**clt – Cricklet, Drosophila melanogaster**

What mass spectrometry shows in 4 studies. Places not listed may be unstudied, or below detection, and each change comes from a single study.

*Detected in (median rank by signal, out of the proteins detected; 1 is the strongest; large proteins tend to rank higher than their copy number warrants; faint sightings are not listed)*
larva  #2700 of 5100 (2 studies, 1900 to 3400)
S2R+ cells  #2500 of 4200 (1 study)
prepupa  #4200 of 6900 (1 study)

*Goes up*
fat body of third instar Drosophila melanogaster larvae; POLγ exonuclease-deficient mtDNA mutator vs tamas wild-type control: 1.8× (n=4)
dissected guts of adult male Drosophila melanogaster; P. entomophila infection (6 h) vs uninfected: 2× (n=5)
dissected guts of adult male Drosophila melanogaster; P. entomophila infection (16 h) vs uninfected: 1.9× (n=5)
dissected guts of adult female Drosophila melanogaster; P. entomophila infection (16 h) vs uninfected: 1.9× (n=5)
Drosophila melanogaster prepupae; Lsp2 knockdown vs control: 1.8× (n=6)